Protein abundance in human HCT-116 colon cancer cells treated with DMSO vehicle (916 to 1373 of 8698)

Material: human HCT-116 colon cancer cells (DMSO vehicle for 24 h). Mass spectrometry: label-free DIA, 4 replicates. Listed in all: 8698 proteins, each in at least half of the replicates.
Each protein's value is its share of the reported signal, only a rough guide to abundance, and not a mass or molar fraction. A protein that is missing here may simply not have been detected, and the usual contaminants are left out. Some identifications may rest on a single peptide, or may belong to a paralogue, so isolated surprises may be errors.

rank	symbol	amount (%)
916	HDGF	0.014
917	PTK7	0.014
918	PAFAH1B3	0.014
919	AIFM1	0.014
920	MSN	0.014
921	UBE2Z	0.014
922	RTRAF	0.014
923	CTPS1	0.014
924	RPL7L1	0.014
925	ADSS2	0.014
926	SH3BGRL3	0.014
927	PES1	0.014
928	EIF4G2	0.014
929	NANS	0.014
930	UBE2S	0.014
931	PRKAR1A	0.014
932	GRB2	0.014
933	UBTF	0.014
934	ACSL5	0.014
935	FAF2	0.014
936	RTCB	0.014
937	USP10	0.014
938	ZNF706	0.014
939	UPF1	0.014
940	CASP8	0.014
941	COPB2	0.014
942	FTH1	0.014
943	CISD1	0.014
944	ESRP1	0.014
945	PGRMC1	0.014
946	CAV1	0.014
947	HSD17B12	0.013
948	ADAR	0.013
949	ANP32E	0.013
950	ETFB	0.013
951	LRRC47	0.013
952	RPL39/RPL39P5	0.013
953	TPR	0.013
954	HSD17B4	0.013
955	PRPF40A	0.013
956	HARS1	0.013
957	TPM4	0.013
958	CHMP5	0.013
959	IPO7	0.013
960	G6PD	0.013
961	LGALS3	0.013
962	EXOSC3	0.013
963	LONP1	0.013
964	HPRT1	0.013
965	NUP98	0.013
966	KIF5C/KIF5B/KIF5A	0.013
967	SCP2	0.013
968	EML4	0.013
969	SLC2A1	0.013
970	AKR7A2	0.013
971	RPLP1	0.013
972	SEC23IP	0.013
973	GNAI3	0.013
974	PITPNB	0.013
975	GSTK1	0.013
976	RAB18	0.013
977	TSR1	0.013
978	WDR12	0.013
979	CAMK2G/CAMK2D	0.013
980	SRP14	0.013
981	ALDOC	0.013
982	TSFM	0.013
983	TMED9	0.013
984	AIMP2	0.013
985	NUP210	0.013
986	GAK	0.013
987	WDR43	0.013
988	GFUS	0.013
989	ACTG2	0.013
990	MRPL15	0.013
991	MLEC	0.013
992	DSG2	0.013
993	TNPO1	0.013
994	BLMH	0.013
995	ABCF2	0.013
996	SPTBN1	0.013
997	RPS27L	0.013
998	UBE2E3	0.013
999	GCSH	0.013
1000	PSME2	0.013
1001	RPS29	0.013
1002	RFC2	0.013
1003	GAR1	0.013
1004	ADH5	0.013
1005	AK1	0.013
1006	WDR44	0.013
1007	FIP1L1	0.013
1008	AIMP1	0.013
1009	GCN1	0.013
1010	VRK1	0.013
1011	DHX30	0.013
1012	COPS4	0.013
1013	CNDP2	0.013
1014	DCTN2	0.013
1015	ISOC1	0.013
1016	KIF2C	0.013
1017	GNB2	0.013
1018	VBP1	0.013
1019	DNAJB11	0.012
1020	SNX5	0.012
1021	HSP90AA4P	0.012
1022	ITGB4	0.012
1023	GYG1	0.012
1024	EIF4B	0.012
1025	DERL1	0.012
1026	SNRNP40	0.012
1027	SRM	0.012
1028	USP39	0.012
1029	OGA	0.012
1030	PSMD4	0.012
1031	FMR1	0.012
1032	TCOF1	0.012
1033	DNAJA2	0.012
1034	GRPEL1	0.012
1035	KPNA3/KPNA4	0.012
1036	PPIL1	0.012
1037	SF3B1	0.012
1038	TTLL12	0.012
1039	DDX47	0.012
1040	CNPY2	0.012
1041	IPO11	0.012
1042	AP3S1	0.012
1043	GTF2F1	0.012
1044	CLUH	0.012
1045	ATP5MF	0.012
1046	NDUFV2	0.012
1047	PAFAH1B2	0.012
1048	TECR	0.012
1049	RAC3/RAC1	0.012
1050	HEATR1	0.012
1051	VDAC3	0.012
1052	IL18	0.012
1053	TES	0.012
1054	TYMS	0.012
1055	GSPT1	0.012
1056	MRPL17	0.012
1057	FTL	0.012
1058	IGF2BP2	0.012
1059	CSRP1	0.012
1060	PYCR2	0.012
1061	HGS	0.012
1062	NDRG1	0.012
1063	DAZAP1	0.012
1064	AP2A1	0.012
1065	TCERG1	0.012
1066	CAVIN1	0.012
1067	GET4	0.012
1068	ANKRD17/ANKHD1	0.012
1069	RBBP7	0.012
1070	TOMM70	0.012
1071	ALDH1B1	0.012
1072	TM9SF2	0.012
1073	RAB14	0.012
1074	NEDD8	0.012
1075	ATG13	0.012
1076	DBN1	0.012
1077	ADSL	0.012
1078	SRRM1	0.012
1079	KRT7	0.012
1080	H2AC21	0.012
1081	AP1B1	0.012
1082	TFRC	0.012
1083	MRPL49	0.012
1084	NAP1L4	0.012
1085	SYNGR2	0.012
1086	MRPL45	0.012
1087	RBP1	0.012
1088	EBNA1BP2	0.012
1089	SMARCA5/SMARCA1	0.012
1090	CTTN	0.012
1091	EBP	0.012
1092	CDC123	0.012
1093	HNRNPUL1	0.012
1094	LIMA1	0.012
1095	RAB21	0.012
1096	MRPL11	0.012
1097	PLD2	0.012
1098	RMDN1	0.011
1099	ENOPH1	0.011
1100	IMMT	0.011
1101	RALY	0.011
1102	ATAD3A	0.011
1103	GGCT	0.011
1104	PPA2	0.011
1105	HADHB	0.011
1106	RCN1	0.011
1107	DPYSL2	0.011
1108	PSMD8	0.011
1109	STAT1	0.011
1110	TBL1XR1	0.011
1111	CBX5/CBX3	0.011
1112	WARS1	0.011
1113	LARP1	0.011
1114	POR	0.011
1115	MYDGF	0.011
1116	UBE2V2	0.011
1117	NAA50	0.011
1118	PSMF1	0.011
1119	HLA-A	0.011
1120	SGTA	0.011
1121	PAXX	0.011
1122	HSBP1	0.011
1123	PPP1CB	0.011
1124	MYO1C	0.011
1125	TPD52	0.011
1126	PDP1	0.011
1127	LETM1	0.011
1128	ATP6V1B2	0.011
1129	UBA6	0.011
1130	POMP	0.011
1131	MRPS11	0.011
1132	NAA10	0.011
1133	PODXL	0.011
1134	PUS7	0.011
1135	MESD	0.011
1136	PPP2CA	0.011
1137	LMAN2	0.011
1138	ANAPC7	0.011
1139	PSMG1	0.011
1140	CSTF2/CSTF2T	0.011
1141	PDCD10	0.011
1142	ARL6IP1	0.011
1143	UFM1	0.011
1144	DDX17	0.011
1145	LSG1	0.011
1146	SHTN1	0.011
1147	PTPA	0.011
1148	HCFC1	0.011
1149	PAK2	0.011
1150	EIF2A	0.011
1151	MVP	0.011
1152	CTNNA2/CTNNA1	0.011
1153	IDH2	0.011
1154	PPP3CB/PPP3CC/PPP3CA	0.011
1155	HEXIM1	0.011
1156	VPS35	0.011
1157	ECH1	0.011
1158	MTREX	0.011
1159	RANBP2	0.011
1160	DNMT1	0.011
1161	RBM4B/RBM4	0.011
1162	TOR1AIP1	0.011
1163	COPG2/COPG1	0.011
1164	PMPCA	0.011
1165	BUD23	0.011
1166	MAT2B	0.011
1167	ITPRID2	0.011
1168	IARS2	0.011
1169	NUTF2	0.011
1170	SERPINB6	0.011
1171	CORO1C	0.011
1172	CRKL	0.011
1173	NAXE	0.011
1174	SRRT	0.011
1175	PQBP1	0.011
1176	PDLIM5	0.011
1177	PAPSS1	0.011
1178	PHC2	0.011
1179	METAP2	0.011
1180	MRPS23	0.011
1181	EEF1E1	0.011
1182	GLOD4	0.011
1183	SSBP1	0.011
1184	EPB41L2	0.011
1185	BRIX1	0.011
1186	HYPK	0.011
1187	ACAT2	0.011
1188	SDHC	0.011
1189	MRRF	0.011
1190	CKS2	0.011
1191	SMARCC1	0.011
1192	RAB5C	0.011
1193	METTL16	0.011
1194	SRSF6	0.011
1195	TMED7	0.01
1196	CHORDC1	0.01
1197	UBAP2L	0.01
1198	ADI1	0.01
1199	NUDCD1	0.01
1200	ACTL6A	0.01
1201	CPT1A	0.01
1202	CHCHD2	0.01
1203	UBFD1	0.01
1204	SNX3	0.01
1205	PLS1	0.01
1206	ARPC5	0.01
1207	DNAJA3	0.01
1208	HACD3	0.01
1209	NDUFAB1	0.01
1210	ANXA7	0.01
1211	RAD23A	0.01
1212	BAG6	0.01
1213	SNW1	0.01
1214	ATL3	0.01
1215	LSM7	0.01
1216	TMOD3	0.01
1217	EIF4E2	0.01
1218	DKC1	0.01
1219	CD44	0.01
1220	MTCL1	0.01
1221	COPS8	0.01
1222	MTA2	0.01
1223	RNPEP	0.01
1224	ARF5	0.01
1225	SSR1	0.01
1226	CNN2	0.01
1227	EXOSC2	0.01
1228	POLR1C	0.01
1229	GLRX3	0.01
1230	COPG1	0.01
1231	ECI1	0.01
1232	GATAD2A	0.01
1233	TFG	0.01
1234	HDGFL2	0.01
1235	RRP1B	0.01
1236	URM1	0.01
1237	AKR1B1	0.01
1238	AP1M1/AP1M2	0.01
1239	KPNA6	0.01
1240	SRI	0.0099
1241	SART1	0.0099
1242	CA2	0.0099
1243	TAF15	0.0099
1244	MRPL19	0.0099
1245	USO1	0.0099
1246	NHLRC2	0.0099
1247	PCMT1	0.0098
1248	MBNL2/MBNL1/MBNL3	0.0098
1249	GRSF1	0.0098
1250	DNAJC9	0.0098
1251	MRPS22	0.0098
1252	SNRPB2	0.0098
1253	RBM12	0.0098
1254	G3BP2	0.0098
1255	MRPL38	0.0098
1256	SCARB1	0.0097
1257	GNPDA1/GNPDA2	0.0097
1258	PPT1	0.0097
1259	CDCP1	0.0097
1260	SERPINB1	0.0097
1261	SURF4	0.0097
1262	USP7	0.0097
1263	CARHSP1	0.0096
1264	BAG2	0.0096
1265	NMD3	0.0096
1266	PRPF31	0.0096
1267	COLGALT1	0.0096
1268	NSUN2	0.0096
1269	SAE1	0.0096
1270	MRPL23	0.0096
1271	TMEM33	0.0096
1272	FAM98B	0.0096
1273	CDH1	0.0095
1274	CELF1	0.0095
1275	MT-ATP8	0.0095
1276	CPSF7	0.0095
1277	TCEA1	0.0095
1278	DHCR24	0.0095
1279	AP2S1	0.0095
1280	SNRPF	0.0095
1281	NIT2	0.0095
1282	GSDMD	0.0095
1283	ANXA11	0.0095
1284	BAZ1B	0.0095
1285	STK25/STK26/STK24	0.0094
1286	DPY30	0.0094
1287	GDA	0.0094
1288	POLR1G	0.0094
1289	UMPS	0.0094
1290	HK1/HK2	0.0094
1291	MOB1B/MOB1A	0.0094
1292	SLTM	0.0094
1293	BOLA2	0.0094
1294	SMAD4	0.0094
1295	SRP68	0.0094
1296	H1-10	0.0094
1297	COX7A2	0.0094
1298	NUP107	0.0094
1299	YWHAB	0.0094
1300	UBQLN2/UBQLN1	0.0094
1301	OSTC	0.0093
1302	GTSF1	0.0093
1303	PLAA	0.0093
1304	PPP6R3	0.0093
1305	NPC2	0.0093
1306	COMT	0.0093
1307	ACO2	0.0093
1308	GTF2F2	0.0093
1309	NDUFB6	0.0093
1310	COPS5	0.0093
1311	NUP37	0.0093
1312	NIPSNAP1	0.0093
1313	KHDRBS1	0.0092
1314	PSMD5	0.0092
1315	FLNC	0.0092
1316	GSS	0.0092
1317	STARD5	0.0092
1318	DHODH	0.0092
1319	RTN4	0.0092
1320	NHP2	0.0092
1321	SCRN1	0.0092
1322	NDUFB10	0.0092
1323	LMAN1	0.0092
1324	GPS1	0.0092
1325	MACROH2A2	0.0091
1326	NPLOC4	0.0091
1327	MCMBP	0.0091
1328	PRPF3	0.0091
1329	ATP6V1G1	0.0091
1330	SF3B4	0.0091
1331	SLC25A11	0.0091
1332	RRP12	0.0091
1333	LSM4	0.0091
1334	CCDC86	0.0091
1335	RCL1	0.0091
1336	TATDN1	0.0091
1337	CLINT1	0.0091
1338	TRIP10	0.0091
1339	RFC3	0.009
1340	UTP6	0.009
1341	GALK1	0.009
1342	LGALS3BP	0.009
1343	SLC7A5	0.009
1344	KPNA1	0.009
1345	WDR3	0.009
1346	EXOSC6	0.009
1347	DDX27	0.009
1348	PAK1/PAK2	0.009
1349	PFAS	0.009
1350	SDHB	0.009
1351	ACSL4	0.009
1352	UNG	0.009
1353	PWP2	0.009
1354	LBR	0.009
1355	IDE	0.009
1356	RGPD8/RANBP2/RGPD5	0.009
1357	PTRH2	0.009
1358	MRPL37	0.009
1359	NELFE	0.009
1360	CSNK1A1	0.0089
1361	PPME1	0.0089
1362	ADK	0.0089
1363	SEC22B	0.0089
1364	NUP133	0.0089
1365	EIF2B1	0.0089
1366	TFIP11	0.0089
1367	DNM2/DNM1	0.0089
1368	SMARCE1	0.0089
1369	DIABLO	0.0088
1370	MSH2	0.0088
1371	CAT	0.0088
1372	ZNRD2	0.0088
1373	GTF2I	0.0088